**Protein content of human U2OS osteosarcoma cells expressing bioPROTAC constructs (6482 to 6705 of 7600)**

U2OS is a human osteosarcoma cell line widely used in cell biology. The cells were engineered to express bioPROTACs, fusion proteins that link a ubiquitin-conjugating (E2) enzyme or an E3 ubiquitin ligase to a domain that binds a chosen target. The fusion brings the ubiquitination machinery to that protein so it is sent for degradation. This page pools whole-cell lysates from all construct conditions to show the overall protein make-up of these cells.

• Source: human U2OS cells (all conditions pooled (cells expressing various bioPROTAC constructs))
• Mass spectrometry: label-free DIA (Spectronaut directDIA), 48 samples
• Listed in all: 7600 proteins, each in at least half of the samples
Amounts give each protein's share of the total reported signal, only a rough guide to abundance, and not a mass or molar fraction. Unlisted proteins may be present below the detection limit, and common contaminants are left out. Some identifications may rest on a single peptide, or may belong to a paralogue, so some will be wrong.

| gene | protein name | amount (ppm) |
| --- | --- | --- |
| CEP170B | Centrosomal protein of 170 kDa protein B | 4.1 |
| AGTPBP1 | Cytosolic carboxypeptidase 1 | 4.1 |
| SLC30A9 | Proton-coupled zinc antiporter SLC30A9, mitochondrial | 4.1 |
| ATRN | Attractin | 4.1 |
| CDH11 | Cadherin-11 | 4.1 |
| TICRR | Treslin | 4.1 |
| NAP1L5 | Nucleosome assembly protein 1-like 5 | 4.1 |
| SCAP | Sterol regulatory element-binding protein cleavage-activating protein | 4.1 |
| PBX2 | Pre-B-cell leukemia transcription factor 2 | 4.1 |
| MTHFR | Methylenetetrahydrofolate reductase (NADPH) | 4.1 |
| STK33 | Serine/threonine-protein kinase 33 | 4.1 |
| CASTOR2 | Cytosolic arginine sensor for mTORC1 subunit 2 | 4 |
| RELB | Transcription factor RelB | 4 |
| DUSP9 | Dual specificity protein phosphatase 9 | 4 |
| PALM3 | Paralemmin-3 | 4 |
| TRUB2 | Pseudouridylate synthase TRUB2, mitochondrial | 4 |
| TNK2 | Activated CDC42 kinase 1 | 4 |
| PHETA1 | Sesquipedalian-1 | 4 |
| TRAPPC11 | Trafficking protein particle complex subunit 11 | 4 |
| NBEAL2 | Neurobeachin-like protein 2 | 4 |
| SERPINF1 | Pigment epithelium-derived factor | 4 |
| SLC41A1/SLC41A3/SLC41A2 | Solute carrier family 41 member 1 | 4 |
| PARP16 | Protein mono-ADP-ribosyltransferase PARP16 | 4 |
| VPS39 | Vam6/Vps39-like protein | 4 |
| PHACTR2 | Phosphatase and actin regulator 2 | 4 |
| HEATR5A | HEAT repeat-containing protein 5A | 4 |
| ANKRD20A12P | Putative ankyrin repeat domain-containing protein 20A12 pseudogene | 4 |
| N4BP2 | NEDD4-binding protein 2 | 4 |
| NR2C1 | Nuclear receptor subfamily 2 group C member 1 | 4 |
| CMTM7 | CKLF-like MARVEL transmembrane domain-containing protein 7 | 4 |
| BRD9 | Bromodomain-containing protein 9 | 4 |
| RAB11FIP3 | Rab11 family-interacting protein 3 | 4 |
| ABI3 | ABI gene family member 3 | 4 |
| CAMKK1 | Calcium/calmodulin-dependent protein kinase kinase 1 | 4 |
| ZC3HC1 | Zinc finger C3HC-type protein 1 | 4 |
| MED7 | Mediator of RNA polymerase II transcription subunit 7 | 4 |
| SCAPER | S phase cyclin A-associated protein in the endoplasmic reticulum | 4 |
| COBL | Protein cordon-bleu | 4 |
| FRMD4A | FERM domain-containing protein 4A | 4 |
| KATNBL1 | KATNB1-like protein 1 | 3.9 |
| ZNF703 | Zinc finger protein 703 | 3.9 |
| MAGI3 | Membrane-associated guanylate kinase, WW and PDZ domain-containing protein 3 | 3.9 |
| HOXB9 | Homeobox protein Hox-B9 | 3.9 |
| TENM2 | Teneurin-2 | 3.9 |
| SDK2 | Protein sidekick-2 | 3.9 |
| CENPVL1/CENPVL3/CENPVL2 | Centromere protein V-like protein 1 | 3.9 |
| SNCA | Alpha-synuclein | 3.9 |
| LAMA5 | Laminin subunit alpha-5 | 3.9 |
| GLT8D1 | Glycosyltransferase 8 domain-containing protein 1 | 3.9 |
| PIK3CA | Phosphatidylinositol 4,5-bisphosphate 3-kinase catalytic subunit alpha isoform | 3.9 |
| NQO2 | Ribosyldihydronicotinamide dehydrogenase [quinone] | 3.9 |
| MMADHC | Cobalamin trafficking protein CblD | 3.9 |
| CCDC85B | Coiled-coil domain-containing protein 85B | 3.9 |
| ANGEL1 | Protein angel homolog 1 | 3.9 |
| SEC11C | Signal peptidase complex catalytic subunit SEC11C | 3.9 |
| LRRC15 | Leucine-rich repeat-containing protein 15 | 3.9 |
| CLEC2B | C-type lectin domain family 2 member B | 3.9 |
| PCNX3 | Pecanex-like protein 3 | 3.9 |
| CRYBB1 | Beta-crystallin B1 | 3.9 |
| HEXIM2 | Protein HEXIM2 | 3.9 |
| CHURC1 | Protein Churchill | 3.9 |
| OTUD3 | OTU domain-containing protein 3 | 3.9 |
| FBXO17 | F-box only protein 17 | 3.9 |
| PAWR | PRKC apoptosis WT1 regulator protein | 3.9 |
| CRTC3 | CREB-regulated transcription coactivator 3 | 3.9 |
| ZMYM1 | Zinc finger MYM-type protein 1 | 3.9 |
| BRPF3 | Bromodomain and PHD finger-containing protein 3 | 3.9 |
| HSPG2 | Basement membrane-specific heparan sulfate proteoglycan core protein | 3.9 |
| SLC5A3 | Sodium/myo-inositol cotransporter | 3.9 |
| NPRL3 | GATOR1 complex protein NPRL3 | 3.9 |
| ISOC2 | Isochorismatase domain-containing protein 2 | 3.9 |
| ZFC3H1 | Zinc finger C3H1 domain-containing protein | 3.9 |
| FRMD4B | FERM domain-containing protein 4B | 3.9 |
| VPS13A | Intermembrane lipid transfer protein VPS13A | 3.9 |
| D2HGDH | D-2-hydroxyglutarate dehydrogenase, mitochondrial | 3.9 |
| RCOR1 | REST corepressor 1 | 3.8 |
| ZBED5 | Zinc finger BED domain-containing protein 5 | 3.8 |
| TMEM181 | Transmembrane protein 181 | 3.8 |
| CEP128 | Centrosomal protein of 128 kDa | 3.8 |
| LCMT2 | tRNA wybutosine-synthesizing protein 4 | 3.8 |
| ISG20 | Interferon-stimulated gene 20 kDa protein | 3.8 |
| GLCE | D-glucuronyl C5-epimerase | 3.8 |
| RNF4 | E3 ubiquitin-protein ligase RNF4 | 3.8 |
| TOPORS | E3 ubiquitin-protein ligase Topors | 3.8 |
| RMC1 | Regulator of MON1-CCZ1 complex | 3.8 |
| LRCH2 | Leucine-rich repeat and calponin homology domain-containing protein 2 | 3.8 |
| L3HYPDH | Trans-3-hydroxy-L-proline dehydratase | 3.8 |
| ALKBH3 | Alpha-ketoglutarate-dependent dioxygenase alkB homolog 3 | 3.8 |
| PLEKHM2 | Pleckstrin homology domain-containing family M member 2 | 3.8 |
| TUBGCP5 | Gamma-tubulin complex component 5 | 3.8 |
| NADSYN1 | Glutamine-dependent NAD(+) synthetase | 3.8 |
| SMPD1 | Sphingomyelin phosphodiesterase | 3.8 |
| ODC1 | Ornithine decarboxylase | 3.8 |
| GNB5 | Guanine nucleotide-binding protein subunit beta-5 | 3.8 |
| ABHD13 | Protein ABHD13 | 3.8 |
| CEP41 | Centrosomal protein of 41 kDa | 3.8 |
| LY6E | Lymphocyte antigen 6E | 3.8 |
| TMEM127 | Transmembrane protein 127 | 3.8 |
| TK2 | Thymidine kinase 2, mitochondrial | 3.8 |
| RPUSD4 | Pseudouridylate synthase RPUSD4, mitochondrial | 3.8 |
| ENKD1 | Enkurin domain-containing protein 1 | 3.8 |
| THAP11 | THAP domain-containing protein 11 | 3.8 |
| ZFYVE21 | Zinc finger FYVE domain-containing protein 21 | 3.8 |
| PTPRJ | Receptor-type tyrosine-protein phosphatase eta | 3.8 |
| PHC3 | Polyhomeotic-like protein 3 | 3.8 |
| PCGF1 | Polycomb group RING finger protein 1 | 3.8 |
| LIG4 | DNA ligase 4 | 3.8 |
| KLHL22 | Kelch-like protein 22 | 3.8 |
| VPS13B | Intermembrane lipid transfer protein VPS13B | 3.8 |
| ROBO1 | Roundabout homolog 1 | 3.8 |
| TDP1 | Tyrosyl-DNA phosphodiesterase 1 | 3.8 |
| FGGY | FGGY carbohydrate kinase domain-containing protein | 3.8 |
| B4GALT3 | Beta-1,4-galactosyltransferase 3 | 3.8 |
| CNOT6 | CCR4-NOT transcription complex subunit 6 | 3.8 |
| VANGL2 | Vang-like protein 2 | 3.8 |
| IL6ST | Interleukin-6 receptor subunit beta | 3.8 |
| VKORC1 | Vitamin K epoxide reductase complex subunit 1 | 3.8 |
| VAMP3 | Vesicle-associated membrane protein 3 | 3.8 |
| TRMT61B | tRNA (adenine(58)-N(1))-methyltransferase, mitochondrial | 3.8 |
| CYP2S1 | Cytochrome P450 2S1 | 3.8 |
| P4HTM | Transmembrane prolyl 4-hydroxylase | 3.8 |
| FAM111A | Serine protease FAM111A | 3.8 |
| NAGPA | N-acetylglucosamine-1-phosphodiester alpha-N-acetylglucosaminidase | 3.8 |
| VRK3 | Serine/threonine-protein kinase VRK3 | 3.8 |
| NUDT12 | NAD-capped RNA hydrolase NUDT12 | 3.7 |
| FLVCR1 | Choline/ethanolamine transporter FLVCR1 | 3.7 |
| MYORG | Myogenesis-regulating glycosidase | 3.7 |
| SSC4D | Scavenger receptor cysteine-rich domain-containing group B protein | 3.7 |
| GFER | FAD-linked sulfhydryl oxidase ALR | 3.7 |
| SLC35F6 | Solute carrier family 35 member F6 | 3.7 |
| SLC6A8 | Sodium- and chloride-dependent creatine transporter 1 | 3.7 |
| MTERF1 | Transcription termination factor 1, mitochondrial | 3.7 |
| RAD17 | Cell cycle checkpoint protein RAD17 | 3.7 |
| ZZZ3 | ZZ-type zinc finger-containing protein 3 | 3.7 |
| GRN | Progranulin | 3.7 |
| STARD10 | START domain-containing protein 10 | 3.7 |
| PIK3R2 | Phosphatidylinositol 3-kinase regulatory subunit beta | 3.7 |
| PIGO | GPI ethanolamine phosphate transferase 3, catalytic subunit | 3.7 |
| PDK2 | [Pyruvate dehydrogenase (acetyl-transferring)] kinase isozyme 2, mitochondrial | 3.7 |
| PUS10 | tRNA pseudouridine synthase Pus10 | 3.7 |
| ANKRD46 | Ankyrin repeat domain-containing protein 46 | 3.7 |
| ATG4C | Cysteine protease ATG4C | 3.7 |
| NOMO3/NOMO2 | BOS complex subunit NOMO3 | 3.7 |
| NKAP | NF-kappa-B-activating protein | 3.7 |
| RBMS2 | RNA-binding motif, single-stranded-interacting protein 2 | 3.7 |
| WDR53 | WD repeat-containing protein 53 | 3.7 |
| ABHD5 | 1-acylglycerol-3-phosphate O-acyltransferase ABHD5 | 3.7 |
| TMEM87B | Transmembrane protein 87B | 3.7 |
| SERINC1 | Serine incorporator 1 | 3.7 |
| FAM234A | Protein FAM234A | 3.7 |
| PLEKHG2 | Pleckstrin homology domain-containing family G member 2 | 3.7 |
| DBF4 | Protein DBF4 homolog A | 3.7 |
| PDLIM1 | PDZ and LIM domain protein 1 | 3.6 |
| MID1IP1 | Mid1-interacting protein 1 | 3.6 |
| ARID5B | AT-rich interactive domain-containing protein 5B | 3.6 |
| SPEG | Striated muscle preferentially expressed protein kinase | 3.6 |
| REL | Proto-oncogene c-Rel | 3.6 |
| STXBP5 | Syntaxin-binding protein 5 | 3.6 |
| DGUOK | Deoxyguanosine kinase, mitochondrial | 3.6 |
| GALNT16 | Polypeptide N-acetylgalactosaminyltransferase 16 | 3.6 |
| DENND5B | DENN domain-containing protein 5B | 3.6 |
| MOXD1 | DBH-like monooxygenase protein 1 | 3.6 |
| TANK | TRAF family member-associated NF-kappa-B activator | 3.6 |
| PTPN13 | Tyrosine-protein phosphatase non-receptor type 13 | 3.6 |
| USP38 | Ubiquitin carboxyl-terminal hydrolase 38 | 3.6 |
| ADAT1 | tRNA-specific adenosine deaminase 1 | 3.6 |
| METTL15 | 12S rRNA N(4)-cytidine methyltransferase METTL15 | 3.6 |
| TTC33 | Tetratricopeptide repeat protein 33 | 3.6 |
| B4GALNT1 | Beta-1,4 N-acetylgalactosaminyltransferase 1 | 3.6 |
| FLRT2 | Leucine-rich repeat transmembrane protein FLRT2 | 3.6 |
| PNPLA2 | Patatin-like phospholipase domain-containing protein 2 | 3.6 |
| GOLPH3L | Golgi phosphoprotein 3-like | 3.6 |
| CUL9 | Cullin-9 | 3.6 |
| SH3BGRL2 | SH3 domain-binding glutamic acid-rich-like protein 2 | 3.6 |
| LYN | Tyrosine-protein kinase Lyn | 3.6 |
| ELF2 | ETS-related transcription factor Elf-2 | 3.6 |
| STIL | SCL-interrupting locus protein | 3.6 |
| TMEM131 | Transmembrane protein 131 | 3.6 |
| PSEN2 | Presenilin-2 | 3.6 |
| SIPA1L3 | Signal-induced proliferation-associated 1-like protein 3 | 3.6 |
| TNNC1 | Troponin C, slow skeletal and cardiac muscles | 3.6 |
| SDCBP | Syntenin-1 | 3.6 |
| GMFG | Glia maturation factor gamma | 3.6 |
| F13A1 | Coagulation factor XIII A chain | 3.6 |
| DPP8 | Dipeptidyl peptidase 8 | 3.6 |
| RNF138 | E3 ubiquitin-protein ligase RNF138 | 3.6 |
| KBTBD6/KBTBD7 | Kelch repeat and BTB domain-containing protein 6 | 3.6 |
| ADGRE3 | Adhesion G protein-coupled receptor E3 | 3.6 |
| HES1 | Transcription factor HES-1 | 3.6 |
| FAM193A | Protein FAM193A | 3.6 |
| TERF1 | Telomeric repeat-binding factor 1 | 3.6 |
| OGFOD3 | 2-oxoglutarate and iron-dependent oxygenase domain-containing protein 3 | 3.5 |
| CEP290 | Centrosomal protein of 290 kDa | 3.5 |
| KIAA1191 | Putative monooxygenase p33MONOX | 3.5 |
| MAPKAP1 | Target of rapamycin complex 2 subunit MAPKAP1 | 3.5 |
| TMEM259 | Membralin | 3.5 |
| ERCC8 | DNA excision repair protein ERCC-8 | 3.5 |
| FAT1 | Protocadherin Fat 1 | 3.5 |
| TOM1L2 | TOM1-like protein 2 | 3.5 |
| TAF1B | TATA box-binding protein-associated factor RNA polymerase I subunit B | 3.5 |
| FLYWCH1 | FLYWCH-type zinc finger-containing protein 1 | 3.5 |
| ICOSLG | ICOS ligand | 3.5 |
| SYDE1 | Rho GTPase-activating protein SYDE1 | 3.5 |
| PARP12 | Protein mono-ADP-ribosyltransferase PARP12 | 3.5 |
| ABHD6 | Monoacylglycerol lipase ABHD6 | 3.5 |
| CAV2 | Caveolin-2 | 3.5 |
| WNK3 | Serine/threonine-protein kinase WNK3 | 3.5 |
| DCAF5 | DDB1- and CUL4-associated factor 5 | 3.5 |
| FAM219A | Protein FAM219A | 3.5 |
| TINF2 | TERF1-interacting nuclear factor 2 | 3.5 |
| CNTRL | Centriolin | 3.5 |
| FCHSD2 | F-BAR and double SH3 domains protein 2 | 3.5 |
| MGST1 | Microsomal glutathione S-transferase 1 | 3.5 |
| NSUN3 | tRNA (cytosine(34)-C(5))-methyltransferase, mitochondrial | 3.5 |
| VWA5B2 | von Willebrand factor A domain-containing protein 5B2 | 3.5 |
| FPGT | Fucose-1-phosphate guanylyltransferase | 3.5 |
| SCLY | Selenocysteine lyase | 3.5 |
| CYB5R4 | Cytochrome b5 reductase 4 | 3.5 |
| ARMC9 | LisH domain-containing protein ARMC9 | 3.5 |
| ZZEF1 | Zinc finger ZZ-type and EF-hand domain-containing protein 1 | 3.5 |
| ZNRF1 | E3 ubiquitin-protein ligase ZNRF1 | 3.5 |
| SLC25A11 | Mitochondrial 2-oxoglutarate/malate carrier protein | 3.5 |
| IDS | Iduronate 2-sulfatase | 3.5 |
| SLC25A52/SLC25A51 | Mitochondrial nicotinamide adenine dinucleotide transporter SLC25A52 | 3.5 |